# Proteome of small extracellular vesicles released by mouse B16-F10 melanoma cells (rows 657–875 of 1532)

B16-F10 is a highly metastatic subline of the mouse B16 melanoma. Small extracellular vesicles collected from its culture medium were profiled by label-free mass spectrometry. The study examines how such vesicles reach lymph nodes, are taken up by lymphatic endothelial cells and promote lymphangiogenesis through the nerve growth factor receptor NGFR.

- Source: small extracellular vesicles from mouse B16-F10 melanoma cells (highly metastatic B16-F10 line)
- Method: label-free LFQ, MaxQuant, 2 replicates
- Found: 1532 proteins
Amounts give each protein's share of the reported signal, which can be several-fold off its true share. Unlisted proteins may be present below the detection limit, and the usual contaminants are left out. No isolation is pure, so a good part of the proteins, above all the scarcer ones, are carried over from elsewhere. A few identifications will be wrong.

| symbol | protein name | share (ppm) |
| --- | --- | --- |
| Rab9a | Ras-related protein Rab-9A | 120 |
| Acp2 | Lysosomal acid phosphatase | 120 |
| Blvrb | Flavin reductase (NADPH) | 120 |
| Plod1 | Procollagen-lysine,2-oxoglutarate 5-dioxygenase 1 | 120 |
| Tnfrsf1a | Tumor necrosis factor receptor superfamily member 1A | 120 |
| Psmc1 | 26S proteasome regulatory subunit 4 | 120 |
| Sema3b | Semaphorin-3B | 120 |
| Syngr1 | Synaptogyrin-1 | 120 |
| Arf4 | ADP-ribosylation factor 4 | 120 |
| Lamtor3 | Ragulator complex protein LAMTOR3 | 120 |
| Tuba1a/Tuba3a | Tubulin alpha-1A chain | 120 |
| Rab5a | Ras-related protein Rab-5A | 120 |
| Ube2v1/Ube2v2 | Ubiquitin-conjugating enzyme E2 variant 1 | 120 |
| Marcksl1 | MARCKS-related protein | 120 |
| Fam174b | Membrane protein FAM174B | 110 |
| Snx33 | Sorting nexin-33 | 110 |
| Eef1g | Elongation factor 1-gamma | 110 |
| Comp | Cartilage oligomeric matrix protein | 110 |
| Rbm3 | RNA-binding protein 3 | 110 |
| Acvr1 | Activin receptor type-1 | 110 |
| Ncam1 | Neural cell adhesion molecule 1 | 110 |
| Csrp1 | Cysteine and glycine-rich protein 1 | 110 |
| Nin | Ninein | 110 |
| Slc44a1 | Choline transporter-like protein 1 | 110 |
| Slc6a8 | Sodium- and chloride-dependent creatine transporter 1 | 110 |
| Plp1 | Myelin proteolipid protein | 110 |
| Arpc1b | Actin-related protein 2/3 complex subunit 1B | 110 |
| Anxa7 | Annexin A7 | 110 |
| Stard3 | StAR-related lipid transfer protein 3 | 110 |
| Chmp1b1/Chmp1b2 | Charged multivesicular body protein 1B1 | 110 |
| Sh3kbp1 | SH3 domain-containing kinase-binding protein 1 | 110 |
| Ahcyl1 | S-adenosylhomocysteine hydrolase-like protein 1 | 110 |
| Aldh1l1 | Cytosolic 10-formyltetrahydrofolate dehydrogenase | 110 |
| Cdk2 | Cyclin-dependent kinase 2 | 110 |
| Rpl32 | Large ribosomal subunit protein eL32 | 110 |
| Rab27a | Ras-related protein Rab-27A | 110 |
| Pgs1 | CDP-diacylglycerol--glycerol-3-phosphate 3-phosphatidyltransferase, mitochondrial | 100 |
| Zdhhc5 | Palmitoyltransferase ZDHHC5 | 100 |
| Map1lc3b | Microtubule-associated protein 1 light chain 3 beta | 100 |
| Ahnak2 |  | 100 |
| Tnik | Traf2 and NCK-interacting protein kinase | 100 |
| Rab35 | Ras-related protein Rab-35 | 100 |
| Psmc2 | 26S proteasome regulatory subunit 7 | 100 |
| Aldh2 | Aldehyde dehydrogenase, mitochondrial | 100 |
| Sppl2a | Signal peptide peptidase-like 2A | 100 |
| Slc39a10 | Zinc transporter ZIP10 | 100 |
| Trpv2 | Transient receptor potential cation channel subfamily V member 2 | 100 |
| Nptn | Neuroplastin | 100 |
| Gars1 | Glycine--tRNA ligase | 100 |
| Gfpt1 | Glutamine--fructose-6-phosphate aminotransferase [isomerizing] 1 | 100 |
| Asns | Asparagine synthetase [glutamine-hydrolyzing] | 100 |
| Dnm1l | Dynamin-1-like protein | 100 |
| Snx12 | Sorting nexin-12 | 100 |
| Atp11c | Phospholipid-transporting ATPase 11C | 100 |
| Rpl26 | Large ribosomal subunit protein uL24 | 100 |
| Cltb | Clathrin light chain B | 100 |
| Apold1 | Apolipoprotein L domain containing 1 | 100 |
| Alcam | CD166 antigen | 100 |
| Chmp2b | Charged multivesicular body protein 2b | 100 |
| Ptp4a1 | Protein tyrosine phosphatase type IVA 1 | 100 |
| Csnk2a2 | Casein kinase II subunit alpha' | 99 |
| Ptpn23 | Tyrosine-protein phosphatase non-receptor type 23 | 99 |
| Psen1 | Presenilin-1 | 99 |
| Ctsz | Cathepsin Z | 99 |
| Scrib | Protein scribble homolog | 98 |
| Rrm1 | Ribonucleoside-diphosphate reductase large subunit | 98 |
| Fzd7/Fzd2 | Frizzled-7 | 98 |
| Rab1b | Ras-related protein Rab-1B | 98 |
| Chmp3 | Charged multivesicular body protein 3 | 98 |
| Rala | Ras-related protein Ral-A | 98 |
| Eef1d | Elongation factor 1-delta | 98 |
| Mthfd1 | C-1-tetrahydrofolate synthase, cytoplasmic | 98 |
| Rab32 | Ras-related protein Rab-32 | 97 |
| Stxbp2 | Syntaxin-binding protein 2 | 97 |
| Rps15a | Small ribosomal subunit protein uS8 | 97 |
| Bag3 | BAG family molecular chaperone regulator 3 | 97 |
| Serbp1 | SERPINE1 mRNA-binding protein 1 | 96 |
| Pdia6 | Protein disulfide-isomerase A6 | 96 |
| Kidins220 | Kinase D-interacting substrate of 220 kDa | 96 |
| Shcbp1 | SHC SH2 domain-binding protein 1 | 95 |
| Atp6v1g1 | V-type proton ATPase subunit G 1 | 95 |
| Aars1 | Alanine--tRNA ligase, cytoplasmic | 94 |
| Ezr | Ezrin | 94 |
| Usp5 | Ubiquitin carboxyl-terminal hydrolase 5 | 94 |
| Hsph1 | Heat shock protein 105 kDa | 94 |
| Rpl24 | Large ribosomal subunit protein eL24 | 93 |
| Kiaa1549 | UPF0606 protein KIAA1549 | 93 |
| Ninj1 | Ninjurin-1 | 93 |
| Rab8b | Ras-related protein Rab-8B | 92 |
| St3gal1 | CMP-N-acetylneuraminate-beta-galactosamide-alpha-2,3-sialyltransferase 1 | 92 |
| Acvr2a | Activin receptor type-2A | 92 |
| Vcl | Vinculin | 92 |
| Chsy3 | Chondroitin sulfate synthase 3 | 92 |
| Ppp2ca/Ppp2cb | Serine/threonine-protein phosphatase 2A catalytic subunit alpha isoform | 91 |
| Idh1 | Isocitrate dehydrogenase [NADP] cytoplasmic | 91 |
| Nckap1 | Nck-associated protein 1 | 91 |
| Calu | Calumenin | 91 |
| Tmem9b | Transmembrane protein 9B | 90 |
| Gsta1/Gsta3/Gsta2 | Glutathione S-transferase A1 | 90 |
| Ybx3 | Y-box-binding protein 3 | 90 |
| Rhbdf1 | Inactive rhomboid protein 1 | 90 |
| Elob | Elongin-B | 90 |
| Cdh19 | Cadherin 19, type 2 | 89 |
| Psmd11 | 26S proteasome non-ATPase regulatory subunit 11 | 89 |
| Vti1a | Vesicle transport through interaction with t-SNAREs homolog 1A | 89 |
| Ogn | Mimecan | 89 |
| Pgm1 | Phosphoglucomutase-1 | 89 |
| Rasa3 | Ras GTPase-activating protein 3 | 89 |
| Dgcr2 | Integral membrane protein DGCR2/IDD | 88 |
| Slc15a4 | Solute carrier family 15 member 4 | 87 |
| Capn5 | Calpain-5 | 87 |
| Ubtd1 | Ubiquitin domain-containing protein 1 | 87 |
| Hnrnpu | Heterogeneous nuclear ribonucleoprotein U | 87 |
| Spg21 | Maspardin | 86 |
| Adipor1 | Adiponectin receptor protein 1 | 86 |
| Eloc | Elongin-C | 86 |
| Atp6v1h | V-type proton ATPase subunit H | 86 |
| Aldh9a1 | 4-trimethylaminobutyraldehyde dehydrogenase | 85 |
| Erbb3 | Receptor tyrosine-protein kinase erbB-3 | 85 |
| Tubb3 | Tubulin beta-3 chain | 85 |
| Prdx2 | Peroxiredoxin-2 | 84 |
| Tmem9 | Proton-transporting V-type ATPase complex assembly regulator TMEM9 | 84 |
| Chpf | Chondroitin sulfate synthase 2 | 84 |
| Snx27 | Sorting nexin-27 | 83 |
| Gipc1 | PDZ domain-containing protein GIPC1 | 83 |
| Trim32 | E3 ubiquitin-protein ligase TRIM32 | 82 |
| Kif5b | Kinesin-1 heavy chain | 82 |
| Rpl23 | Large ribosomal subunit protein uL14 | 82 |
| Got2 | Aspartate aminotransferase, mitochondrial | 82 |
| Ap2a1 | AP-2 complex subunit alpha-1 | 82 |
| Mat2a | S-adenosylmethionine synthase isoform type-2 | 82 |
| Itga9 | Integrin alpha-9 | 81 |
| Rack1 | Small ribosomal subunit protein RACK1 | 81 |
| Vamp5 | Vesicle-associated membrane protein 5 | 81 |
| Rab5b | Ras-related protein Rab-5B | 81 |
| Stxbp3 | Syntaxin-binding protein 3 | 81 |
| Mdh1 | Malate dehydrogenase, cytoplasmic | 81 |
| Cotl1 | Coactosin-like protein | 80 |
| Mtap | S-methyl-5'-thioadenosine phosphorylase | 80 |
| Ldlrad3 | Low-density lipoprotein receptor class A domain-containing protein 3 | 80 |
| Clcn6 | H(+)/Cl(-) exchange transporter 6 | 79 |
| Fermt3 | Fermitin family homolog 3 | 79 |
| H1-4/H1-1 | Histone H1.4 | 79 |
| Got1 | Aspartate aminotransferase, cytoplasmic | 79 |
| Gga2 | ADP-ribosylation factor-binding protein GGA2 | 78 |
| Ginm1 | Glycoprotein integral membrane protein 1 | 78 |
| Chp1 | Calcineurin B homologous protein 1 | 78 |
| Rps20 | Small ribosomal subunit protein uS10 | 77 |
| Slc7a6 | Y+L amino acid transporter 2 | 77 |
| Anln | Anillin | 76 |
| Ext1 | Exostosin-1 | 76 |
| Actr2 | Actin-related protein 2 | 76 |
| Lmbrd2 | G-protein coupled receptor-associated protein LMBRD2 | 76 |
| Ube2d2/Ube2d3/Ube2d2b/… | Ubiquitin-conjugating enzyme E2 D2 | 75 |
| Pdgfrb | Platelet-derived growth factor receptor beta | 75 |
| Anxa4 | Annexin A4 | 75 |
| Aurkb | Aurora kinase B | 75 |
| Myo10 | Unconventional myosin-X | 75 |
| Golm1 | Golgi membrane protein 1 | 74 |
| Idh3a | Isocitrate dehydrogenase [NAD] subunit alpha, mitochondrial | 74 |
| Ankrd46 | Ankyrin repeat domain-containing protein 46 | 74 |
| Rtcb | RNA-splicing ligase RtcB homolog | 74 |
| Lamtor2 | Ragulator complex protein LAMTOR2 | 73 |
| Tmbim1 | Protein lifeguard 3 | 73 |
| Eif1/Eif1b | Eukaryotic translation initiation factor 1 | 73 |
| Incenp | Inner centromere protein | 72 |
| Actr1b | Beta-centractin | 72 |
| Snx1 | Sorting nexin-1 | 72 |
| Abcc1 | Multidrug resistance-associated protein 1 | 71 |
| Mlf2 | Myeloid leukemia factor 2 | 70 |
| Steap2 | Metalloreductase STEAP2 | 70 |
| Tecpr1 | Tectonin beta-propeller repeat-containing protein 1 | 70 |
| Fmnl2 | Formin-like protein 2 | 70 |
| Npm1 | Nucleophosmin | 70 |
| Clec11a | C-type lectin domain family 11 member A | 69 |
| Gjc3 | Gap junction gamma-3 protein | 69 |
| Abcb6 | ATP-binding cassette sub-family B member 6 | 69 |
| Ctdspl | CTD small phosphatase-like protein | 69 |
| Ddb1 | DNA damage-binding protein 1 | 69 |
| Dync1li1 | Cytoplasmic dynein 1 light intermediate chain 1 | 69 |
| Ranbp1 | Ran-specific GTPase-activating protein | 68 |
| Atp6ap1 | V-type proton ATPase subunit S1 | 68 |
| Dnajb4 | DnaJ homolog subfamily B member 4 | 68 |
| Pol | Retrovirus-related Pol polyprotein | 68 |
| Igsf11 | Immunoglobulin superfamily member 11 | 68 |
| Mxra8 | Matrix remodeling-associated protein 8 | 67 |
| Csnk1a1 | Casein kinase I isoform alpha | 67 |
| Dars1 | Aspartate--tRNA ligase, cytoplasmic | 67 |
| Prkaca | cAMP-dependent protein kinase catalytic subunit alpha | 67 |
| Vps29 | Vacuolar protein sorting-associated protein 29 | 66 |
| Hspa2 | Heat shock-related 70 kDa protein 2 | 66 |
| Slc23a2 | Solute carrier family 23 member 2 | 66 |
| Ptbp1 | Polypyrimidine tract-binding protein 1 | 66 |
| Ykt6 | Synaptobrevin homolog YKT6 | 66 |
| Tm9sf3 | Transmembrane 9 superfamily member 3 | 66 |
| Map2k1 | Dual specificity mitogen-activated protein kinase kinase 1 | 65 |
| Rps10 | Small ribosomal subunit protein eS10 | 65 |
| Rgn | Regucalcin | 65 |
| Itgb5 | Integrin beta-5 | 65 |
| Lgals8 | Galectin-8 | 65 |
| Cav2 | Caveolin-2 | 65 |
| Arf5 | ADP-ribosylation factor 5 | 64 |
| Clcn7 | H(+)/Cl(-) exchange transporter 7 | 64 |
| H2-D1 | H-2 class I histocompatibility antigen, D-B alpha chain | 63 |
| Slc25a4 | ADP/ATP translocase 1 | 63 |
| Lyn | Tyrosine-protein kinase Lyn | 63 |
| Srp14 | Signal recognition particle 14 kDa protein | 63 |
| Nectin3 | Nectin-3 | 63 |
| Scarf2 | Scavenger receptor class F member 2 | 62 |
| Cyrib | CYFIP-related Rac1 interactor B | 62 |
| Traf4 | TNF receptor-associated factor 4 | 62 |
| G6pdx | Glucose-6-phosphate 1-dehydrogenase X | 62 |
| Mapre2 | Microtubule-associated protein RP/EB family member 2 | 62 |
| Bace1 | Beta-secretase 1 | 62 |
| Adk | Adenosine kinase | 62 |
| Snf8 | Vacuolar-sorting protein SNF8 | 61 |
| Glrx3 | Glutaredoxin-3 | 61 |
| Tmem131 | Transmembrane protein 131 | 61 |
| Nup210 | Nuclear pore membrane glycoprotein 210 | 61 |